# Xenopus tropicalis krt80, Keratin 80

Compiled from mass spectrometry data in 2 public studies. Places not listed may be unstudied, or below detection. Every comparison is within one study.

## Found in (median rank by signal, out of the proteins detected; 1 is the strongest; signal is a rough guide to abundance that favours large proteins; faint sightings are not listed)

* toe tip  #830 of 2300 (1 study)
* toe tip with claw  #1000 of 2100 (1 study)
* back skin  #1300 of 2100 (1 study)

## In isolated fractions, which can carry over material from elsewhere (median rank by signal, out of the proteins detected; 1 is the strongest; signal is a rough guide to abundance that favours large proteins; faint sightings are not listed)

* skin, stratum corneum  #340 of 1200 (1 study)